# Galectin (LGALS3), Felis catus

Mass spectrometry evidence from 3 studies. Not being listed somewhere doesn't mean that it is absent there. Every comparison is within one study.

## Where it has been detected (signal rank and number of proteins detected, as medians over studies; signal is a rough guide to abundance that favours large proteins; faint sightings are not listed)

• connective tissue; no. 50 of 1800 (1 study)
• adipose tissue; no. 100 of 350 (1 study)
• oocytes; no. 570 of 3200 (1 study)
• blood serum; no. 680 of 1600 (1 study)
• skeletal muscle; no. 820 of 2100 (1 study)